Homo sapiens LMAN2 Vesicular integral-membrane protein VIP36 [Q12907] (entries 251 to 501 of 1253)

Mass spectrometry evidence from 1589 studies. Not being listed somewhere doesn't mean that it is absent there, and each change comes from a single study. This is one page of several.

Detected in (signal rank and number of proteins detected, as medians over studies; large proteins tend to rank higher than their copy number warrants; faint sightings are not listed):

HT-29 cells [no. 740 of 7100 (6 studies, 390 to 1800)]
NCI-H292 cells [no. 400 of 2000 (1 study)]
MOLM-13 cells [no. 620 of 4800 (4 studies, 290 to 640)]
brown adipocytes [no. 490 of 3100 (1 study)]
Huh7 cells (Homo sapiens with MERS coronavirus) [no. 730 of 6900 (1 study)]
pancreatic tumor [no. 630 of 5100 (4 studies, 400 to 870)]
honeycomb cyst airway [no. 530 of 3500 (1 study)]
colorectal cancer organoids [no. 610 of 4600 (4 studies, 300 to 900)]
skin mast cells [no. 480 of 2900 (1 study)]
myotubes [no. 540 of 3700 (2 studies, 50 to 1000)]
HFF-1 cells [no. 620 of 4700 (4 studies, 490 to 790)]
adipose tissue mast cells [no. 490 of 3000 (1 study)]
SW480 cells [no. 740 of 6700 (8 studies, middle half 590 to 1000)]
Caco-2 cells [no. 610 of 4500 (7 studies, 380 to 2600)]
enteroids [no. 720 of 6300 (1 study)]
HFF-1 cells (Homo sapiens with Monkeypox virus) [no. 500 of 3000 (1 study)]
KGN cells [no. 580 of 4100 (3 studies, 540 to 690)]
SK-BR-3 cells [no. 680 of 5600 (3 studies, 650 to 940)]
WM239A cells [no. 770 of 7200 (1 study)]
articular chondrocytes [no. 780 of 7200 (1 study)]
colorectal adenoma [no. 660 of 5200 (2 studies, 430 to 880)]
urothelial tumoroids [no. 560 of 3800 (1 study)]
LGG275 astrocytoma cells [no. 670 of 5300 (1 study)]
pleura [no. 680 of 5500 (1 study)]
pancreatic duct-like organoids [no. 660 of 5200 (2 studies, 270 to 1000)]
HUVEC [no. 730 of 6300 (6 studies, 350 to 1000)]
SD-1 cells [no. 690 of 5700 (1 study)]
granulosa cells [no. 580 of 4000 (4 studies, 390 to 850)]
Tig120 fibroblasts [no. 540 of 3500 (1 study)]
Caco-2 cells (Homo sapiens with Severe acute respiratory syndrome coronavirus 2) [no. 660 of 5100 (4 studies, 400 to 2000)]
prostate cancer organoids [no. 780 of 7100 (1 study)]
RC-K8 cells [no. 820 of 7800 (1 study)]
RMG-1 cells [no. 470 of 2500 (1 study)]
skull [no. 600 of 4200 (2 studies, 390 to 820)]
Huh7 cells (Homo sapiens with Zika virus) [no. 400 of 1800 (1 study)]
monocyte-derived macrophages [no. 580 of 3900 (10 studies, middle half 440 to 700)]
TT cells [no. 840 of 8100 (1 study)]
differentiated neural progenitor cells [no. 720 of 5900 (1 study)]
AML cells [no. 730 of 6000 (3 studies, 270 to 930)]
cardiac organoids [no. 680 of 5200 (2 studies, 610 to 760)]
trophectoderm-like cells [no. 880 of 8600 (1 study)]
UT-7 cells [no. 720 of 5900 (1 study)]
trophoblast stem cells [no. 680 of 5200 (2 studies, 620 to 740)]
SKM-1 cells [no. 740 of 6000 (1 study)]
skull bone marrow [no. 630 of 4300 (1 study)]
HBEC3-KT cells [no. 650 of 4600 (1 study)]
OMM2.5 cells [no. 550 of 3400 (1 study)]
pelvis bone marrow [no. 710 of 5500 (1 study)]
SUM159PT cells [no. 720 of 5600 (6 studies, 610 to 1500)]
thrombus [no. 400 of 1800 (2 studies, 340 to 460)]
ERα-CALUX cells [no. 660 of 4700 (1 study)]
bronchial epithelial cells (Homo sapiens with Severe acute respiratory syndrome coronavirus 2) [no. 710 of 5400 (1 study)]
glioblastoma stem cells [no. 520 of 2900 (2 studies, 440 to 610)]
tumor pericytes [no. 720 of 5600 (1 study)]
IMR-90 cells [no. 840 of 7500 (1 study)]
placental villi [no. 550 of 3200 (1 study)]
SNU-C5 cells (Homo sapiens with Escherichia coli) [no. 930 of 9100 (1 study)]
KM12L4a cells [no. 740 of 5600 (1 study)]
bronchial epithelial cells (Homo sapiens with Severe acute respiratory syndrome-related coronavirus) [no. 720 of 5400 (1 study)]
HEL cells [no. 730 of 5500 (1 study)]
hepatocytes [no. 590 of 3500 (7 studies, 260 to 680)]
low-grade serous ovarian carcinoma cell lines [no. 730 of 5500 (1 study)]
exocrine pancreas parenchyma [no. 490 of 2500 (1 study)]
CD34+ bone marrow cells [no. 630 of 4100 (1 study)]
RCC4 cells [no. 790 of 6300 (1 study)]
adipocytes [no. 610 of 3700 (2 studies, 270 to 940)]
Huh7 cells (Homo sapiens with Severe acute respiratory syndrome coronavirus 2) [no. 760 of 5900 (2 studies, 440 to 1100)]
stem cell-derived cardiomyocyte aggregates [no. 620 of 4000 (1 study)]
patient-derived glioblastoma cells [no. 630 of 4100 (1 study)]
infected red blood cells (Plasmodium falciparum with Homo sapiens) [no. 430 of 1900 (1 study)]
Merkel cell carcinoma xenograft tumor (Homo sapiens with Mus musculus) [no. 1000 of 11000 (1 study)]
iPSC-derived endothelial cells [no. 820 of 6700 (1 study)]
adipose-derived stem cells [no. 560 of 3100 (1 study)]
IGROV1 cells [no. 720 of 5200 (1 study)]
T-REx-293 cells [no. 850 of 7100 (2 studies, 780 to 920)]
hepatocyte-like cells [no. 580 of 3300 (1 study)]
LP-1 cells [no. 920 of 8100 (1 study)]
mesenchymal stem cells [no. 700 of 4800 (4 studies, 190 to 2400)]
PL-21 cells [no. 770 of 5700 (1 study)]
293T cells [no. 750 of 5400 (2 studies, 640 to 860)]
epidermal keratinocytes [no. 600 of 3400 (2 studies, 140 to 1100)]
cortical organoids [no. 720 of 4800 (5 studies, 650 to 1100)]
HGEK-16 gingival keratinocytes (Homo sapiens with Aggregatibacter actinomycetemcomitans) [no. 600 of 3300 (1 study)]
SCC-25 cells [no. 590 of 3300 (1 study)]
RPE1 cells [no. 710 of 4600 (3 studies, 660 to 1100)]
thoracic aorta [no. 860 of 6800 (1 study)]
MCF10A cells [no. 700 of 4500 (10 studies, middle half 520 to 1100)]
SW1710 cells [no. 530 of 2500 (1 study)]
endothelial cells [no. 540 of 2700 (2 studies, 530 to 560)]
PNT1A cells [no. 760 of 5300 (1 study)]
iPSC-derived dopaminergic neurons [no. 980 of 8800 (1 study)]
OCI-AML5 cells [no. 810 of 5900 (1 study)]
A549 cells (Homo sapiens with Influenza A virus) [no. 880 of 7100 (4 studies, 530 to 2300)]
mitral valve [no. 570 of 3000 (1 study)]
HT-1080 cells [no. 750 of 5000 (5 studies, 480 to 1400)]
RH36 cells [no. 690 of 4300 (1 study)]
HEK293 cells [no. 780 of 5500 (52 studies, middle half 600 to 950)]
D283 Med cells [no. 1000 of 9600 (1 study)]
HL-60 cells [no. 720 of 4600 (6 studies, 410 to 1000)]
low-density neutrophils [no. 600 of 3200 (1 study)]
microglia [no. 900 of 7200 (1 study)]
colon mucosa [no. 650 of 3700 (4 studies, 600 to 1100)]
HGEK-16 gingival keratinocytes (Homo sapiens with Aggregatibacter aphrophilus) [no. 610 of 3300 (1 study)]
cervical squamous cell carcinoma cells [no. 850 of 6300 (1 study)]
K562 cells [no. 820 of 5900 (23 studies, middle half 490 to 1200)]
HD-MB03 cells [no. 700 of 4300 (2 studies, 560 to 840)]
A431 cells [no. 840 of 6200 (4 studies, 580 to 1000)]
trophectoderm stem cells [no. 590 of 3000 (1 study)]
NB4 cells [no. 750 of 4900 (2 studies, 700 to 800)]
TEX cells [no. 880 of 6800 (1 study)]
ileum [no. 640 of 3500 (1 study)]
U-87 MG cells [no. 770 of 5200 (4 studies, 650 to 880)]
monocytes [no. 580 of 2900 (4 studies, 250 to 1300)]
KG-1 cells [no. 840 of 6000 (1 study)]
valve interstitial cells [no. 940 of 7600 (1 study)]
MDA-MB-468 cells [no. 810 of 5600 (5 studies, 380 to 900)]
OCI-AML3 cells [no. 710 of 4300 (3 studies, 530 to 820)]
dentate gyrus [no. 750 of 4900 (1 study)]
SNU-C5 cells [no. 960 of 8000 (1 study)]
neural progenitor cells [no. 920 of 7300 (3 studies, 700 to 3000)]
MKL-1 cells (Homo sapiens with Merkel cell polyomavirus) [no. 680 of 3900 (1 study)]
olfactory neuroepithelial cells [no. 590 of 2900 (1 study)]
KURAMOCHI cells [no. 770 of 5100 (1 study)]
thyroid gland [no. 700 of 4100 (2 studies, 660 to 730)]
LM3 cells [no. 790 of 5300 (1 study)]
KG-1a cells [no. 840 of 6000 (1 study)]
glioblastoma cells [no. 880 of 6400 (5 studies, 300 to 1200)]
U251 cells [no. 810 of 5400 (3 studies, 550 to 1200)]
iPSC-derived midbrain progenitor cells [no. 900 of 6700 (1 study)]
colon [no. 720 of 4300 (8 studies, middle half 630 to 800)]
OKF6/TERT1 cells [no. 710 of 4100 (1 study)]
keratinocytes [no. 700 of 4100 (6 studies, 620 to 1300)]
ovarian clear cell carcinoma cells [no. 860 of 6100 (1 study)]
A673 cells [no. 850 of 5900 (2 studies, 670 to 1000)]
22Rv1 cells [no. 790 of 5100 (9 studies, middle half 510 to 1200)]
induced pluripotent stem cells [no. 950 of 7300 (18 studies, middle half 810 to 1400)]
HCT-15 cells [no. 850 of 5900 (2 studies, 830 to 870)]
adrenal gland [no. 880 of 6300 (3 studies, 440 to 1000)]
KYSE-270 cells [no. 1000 of 8300 (1 study)]
SH-SY5Y cells [no. 940 of 7100 (15 studies, middle half 850 to 1100)]
activated CD4+ T cells [no. 660 of 3400 (1 study)]
C-28/I2 cells [no. 690 of 3800 (1 study)]
intracellular in epithelial cells (Pseudomonas aeruginosa with Homo sapiens) [no. 730 of 4200 (1 study)]
WaGa cells (Homo sapiens with Merkel cell polyomavirus) [no. 720 of 4200 (1 study)]
HepaRG cells [no. 530 of 2200 (3 studies, 500 to 690)]
platelets [no. 630 of 3100 (7 studies, 530 to 1100)]
SU.86.86 cells [no. 1000 of 7900 (1 study)]
synovial membrane [no. 940 of 7000 (1 study)]
bronchial epithelial cells [no. 760 of 4600 (2 studies, 670 to 860)]
PL45 cells [no. 560 of 2500 (1 study)]
amnion [no. 520 of 2100 (1 study)]
cerebral organoids [no. 830 of 5400 (9 studies, middle half 710 to 1100)]
LN-229 cells [no. 500 of 2000 (2 studies, 420 to 590)]
T cells [no. 700 of 3700 (7 studies, 390 to 880)]
HGEK-16 gingival keratinocytes (Homo sapiens with Aggregatibacter aphrophilus with Aggregatibacter actinomycetemcomitans) [no. 660 of 3300 (1 study)]
skin tumor [no. 920 of 6500 (1 study)]
JSQ-3 cells [no. 650 of 3300 (1 study)]
cardiac microtissue [no. 660 of 3300 (1 study)]
A549 cells [no. 900 of 6200 (29 studies, middle half 520 to 1200)]
neurons [no. 870 of 5800 (1 study)]
mammary xenograft tumor (Homo sapiens with Mus musculus) [no. 1000 of 8100 (1 study)]
SK-MEL-147 cells [no. 1000 of 8000 (1 study)]
Panc-1 cells [no. 870 of 5600 (8 studies, middle half 550 to 1100)]
OPM-2 cells [no. 1000 of 8100 (1 study)]
RD cells [no. 1000 of 7700 (2 studies, 930 to 1100)]
HAP1 cells [no. 980 of 7100 (11 studies, middle half 860 to 1700)]
U937 cells [no. 860 of 5400 (6 studies, 360 to 1700)]
Ramos cells [no. 780 of 4500 (5 studies, 430 to 900)]
peripheral blood mononuclear cells [no. 900 of 5900 (5 studies, 490 to 1300)]
hepatic progenitor cells [no. 680 of 3400 (1 study)]
Expi293F cells [no. 680 of 3400 (1 study)]
BEAS-2B cells [no. 590 of 2500 (3 studies, 410 to 1500)]
iPSC-derived neurons [no. 970 of 6800 (6 studies, 100 to 1600)]
neutrophils [no. 640 of 2900 (5 studies, 480 to 1300)]
CD4+ T cells [no. 860 of 5200 (4 studies, 340 to 1400)]
iPSC-derived cortical neurons [no. 880 of 5500 (2 studies, 710 to 1000)]
Jurkat cells [no. 920 of 5900 (16 studies, middle half 640 to 1200)]
glioma stem cells [no. 1000 of 7000 (3 studies, 780 to 1100)]
myoblasts (Homo sapiens with Zika virus) [no. 680 of 3300 (1 study)]
RERF-LC-KJ cells [no. 680 of 3300 (1 study)]
lentoid bodies [no. 1100 of 8700 (1 study)]
double-positive cells [no. 910 of 5800 (1 study)]
bile [no. 540 of 2000 (2 studies, 460 to 620)]
meningioma [no. 560 of 2100 (1 study)]
BT40 cells [no. 820 of 4600 (1 study)]
BPH1 cells [no. 480 of 1600 (1 study)]
ovary [no. 720 of 3600 (2 studies, 650 to 800)]
VCaP cells [no. 960 of 6300 (2 studies, 630 to 1300)]
surgical drain fluid [no. 500 of 1700 (1 study)]
saliva (microbial community with Homo sapiens) [no. 410 of 1100 (1 study)]
gingival epithelial cells [no. 410 of 1100 (1 study)]
HLE-B3 cells [no. 830 of 4600 (1 study)]
blastocyst [no. 920 of 5800 (1 study)]
C3A cells [no. 720 of 3400 (1 study)]
pancreatic cancer cell lines [no. 720 of 3500 (1 study)]
UPMM2 cells [no. 670 of 3000 (1 study)]
H292 cells [no. 500 of 1700 (1 study)]
Kasumi-1 cells [no. 820 of 4500 (3 studies, 590 to 2700)]
brain organoids (Homo sapiens with Oropouche virus) [no. 890 of 5200 (1 study)]
GP2d cells [no. 970 of 6200 (1 study)]
A549 cells (Homo sapiens with Simian adenovirus Y25 with Severe acute respiratory syndrome coronavirus 2) [no. 990 of 6400 (1 study)]
interventricular septum [no. 920 of 5400 (1 study)]
dermal microvascular endothelial cells [no. 1000 of 6700 (2 studies)]
osteosarcoma cells [no. 1100 of 7100 (1 study)]
organotypic epidermis [no. 1000 of 6700 (1 study)]
urinary bladder [no. 700 of 3100 (2 studies, 560 to 850)]
UPMM3 cells [no. 720 of 3200 (1 study)]
colorectal tumor [no. 810 of 4000 (5 studies, 560 to 1000)]
lung [no. 720 of 3200 (10 studies, middle half 400 to 1200)]
iPSC-derived microglia [no. 880 of 4800 (4 studies, 690 to 950)]
HGEK-16 gingival keratinocytes [no. 710 of 3100 (1 study)]
melanoma [no. 1100 of 7300 (3 studies, 890 to 1100)]
mature scar [no. 480 of 1400 (1 study)]
craniopharyngioma [no. 770 of 3600 (1 study)]
endometrial stromal cells [no. 460 of 1300 (1 study)]
OE33 cells [no. 870 of 4600 (2 studies, 770 to 970)]
esophagus [no. 680 of 2800 (6 studies, 340 to 1500)]
A375 cells [no. 980 of 5800 (13 studies, middle half 790 to 1100)]
MNT-1 cells [no. 980 of 5800 (2 studies, 440 to 1500)]
Ewing sarcoma xenograft tumors (Homo sapiens with Mus musculus) [no. 970 of 5600 (1 study)]
A549-hACE2 cells [no. 1100 of 6700 (1 study)]
anterior lens capsule [no. 960 of 5500 (1 study)]
MIA PaCa-2 cells [no. 940 of 5200 (12 studies, middle half 720 to 1000)]
coronary artery endothelial cells [no. 820 of 3900 (4 studies, 460 to 2400)]
testis [no. 810 of 3900 (2 studies, 750 to 870)]
iPSC-derived neural stem cells (Homo sapiens with Dengue virus) [no. 510 of 1500 (1 study)]
SW620 cells [no. 1100 of 6500 (5 studies, 490 to 1500)]
U2OS cells [no. 910 of 4800 (20 studies, middle half 650 to 1200)]
pluripotent stem cell-derived neurons [no. 840 of 4100 (1 study)]
lung alveoli [no. 540 of 1700 (1 study)]
skin organoid epidermis [no. 1100 of 7100 (1 study)]
HEK293T cells [no. 980 of 5500 (41 studies, middle half 750 to 1300)]
MRC-5 cells (Homo sapiens with Simian adenovirus Y25 with Severe acute respiratory syndrome coronavirus 2) [no. 1000 of 5900 (1 study)]
CD8+ T cells [no. 640 of 2400 (4 studies, 590 to 1100)]
A549-ACE2 cells (Homo sapiens with Severe acute respiratory syndrome coronavirus 2) [no. 1000 of 5700 (3 studies, 920 to 2900)]
Huh7 xenograft tumor (Homo sapiens with Mus musculus) [no. 880 of 4400 (1 study)]
HFF cells infected with parasites (Toxoplasma gondii with Homo sapiens) [no. 840 of 4000 (1 study)]
foreskin fibroblasts [no. 730 of 3000 (3 studies, 600 to 1200)]
blood platelets [no. 590 of 1900 (3 studies, 510 to 1900)]
451Lu cells [no. 840 of 4000 (1 study)]
iPSC-derived neural stem cells [no. 520 of 1500 (1 study)]
CHLA-266 cells [no. 700 of 2700 (1 study)]
HFFF-TERT fibroblasts (Homo sapiens with Human betaherpesvirus 5) [no. 1100 of 7000 (2 studies, 630 to 1600)]
UM-UC-3 cells [no. 870 of 4100 (2 studies, 720 to 1000)]
EGI-1 cells [no. 1000 of 5800 (1 study)]
ChiPS4 cells [no. 840 of 3900 (1 study)]
SK-OV-3 cells [no. 890 of 4400 (4 studies, 650 to 1400)]
femoral artery [no. 820 of 3600 (1 study)]
N/TERT keratinocytes [no. 930 of 4700 (1 study)]
SK-N-SH cells [no. 780 of 3300 (1 study)]
nasal epithelium ALI culture [no. 890 of 4300 (1 study)]